# Mycolicibacterium smegmatis Uncharacterized protein (MSMEG_0882)

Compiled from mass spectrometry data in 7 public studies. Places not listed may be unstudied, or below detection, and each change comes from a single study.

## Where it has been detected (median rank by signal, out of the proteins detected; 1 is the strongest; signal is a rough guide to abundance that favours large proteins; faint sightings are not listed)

cultured cells  no. 930 of 2800 (7 studies, 480 to 2200)

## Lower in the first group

cell lysates of Mycolicibacterium smegmatis mc2155 cultured in Sauton's medium without zinc supplementation; ΔaltRP deletion vs ΔaltRP complemented with the altRP operon, zinc-limited: 2.4x (n=5)
ribosomes purified by sucrose cushion from Mycolicibacterium smegmatis mc2155 cultured in Sauton's medium without zinc supplementation; ΔaltRP deletion vs ΔaltRP complemented with the altRP operon, zinc-limited: 3.3x (n=5)